**Bos taurus MICAL2 ([F-actin]-monooxygenase MICAL2) [F1MF74]**

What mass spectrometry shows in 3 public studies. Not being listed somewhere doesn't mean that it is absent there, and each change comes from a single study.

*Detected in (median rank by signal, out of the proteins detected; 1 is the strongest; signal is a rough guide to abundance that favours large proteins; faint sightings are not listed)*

  4-6 cell embryo; no. 600 of 1600 (1 study)
  8-12 cell embryo; no. 700 of 1600 (1 study)
  embryo; no. 920 of 1700 (1 study)
  granulosa cells; no. 2800 of 4100 (1 study)

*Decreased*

  blastocyst vs 8-12 cell stage, in pools of 4 in vivo-developed embryos from Holstein donor cows: quantified only in 8-12 cell (n=4)